== Phloretin ==

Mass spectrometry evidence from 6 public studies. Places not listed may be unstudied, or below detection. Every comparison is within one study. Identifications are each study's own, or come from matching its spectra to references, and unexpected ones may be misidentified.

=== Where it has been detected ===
- plant tissue (Albizia julibrissin)  1 study
- several tissues (Callistemon rigidus)  1 study
- plant tissue (Camellia sinensis)  1 study
- plant tissue (Cercis glabra)  1 study
- plant tissue (Cinnamomum camphora)  1 study
- plant tissue (Clematis chinensis)  1 study
- fruit (Cormus domestica)  1 study
- plant tissue (Dioscorea bulbifera)  1 study
- fruit (Eriobotrya japonica)  1 study
- plant tissue (Gardenia jasminoides)  1 study
- intestinal lumen (Homo sapiens)  1 study
- stool (Homo sapiens)  1 study
- feces (Homo sapiens)  1 study
- plant tissue (Kadsura longipedunculata)  1 study
- old leaf (Malus domestica)  1 study
- old leaf (Malus domestica x Pyrus communis)  1 study
- young leaf (Malus domestica x Pyrus communis)  1 study
- plant tissue (Manihot esculenta)  1 study
- plant tissue (Morella rubra)  1 study
- several tissues (Nyssa sinensis)  1 study
- plant tissue (Pithecellobium dulce)  1 study
- plant tissue (Pleuropterus multiflorus)  1 study
- plant tissue (Polygonatum cyrtonema)  1 study
- plant tissue (Rhynchosia volubilis)  1 study
- plant tissue (Robinia pseudoacacia)  1 study
- plant tissue (Rosa multiflora)  1 study
- mixed tissues (Sagittaria trifolia)  1 study
- plant tissue (Salix chienii)  1 study
- plant tissue (Schisandra chinensis)  1 study
- mixed tissues (Syzygium hancei)  1 study
- plant tissue (Tamarindus indica)  1 study
- mixed tissues (Taxus wallichiana)  1 study
- mixed tissues (Toxicodendron succedaneum)  1 study
- plant tissue (Vernicia fordii)  1 study
- plant tissue (Wisteria sinensis)  1 study

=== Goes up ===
- white-fleshed vs orange-fleshed cultivars, in fruit flesh of loquat cultivars: 2.3x (n=7)

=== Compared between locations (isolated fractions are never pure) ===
- young leaf vs old leaf, in Malus domestica: 11x lower (n=3)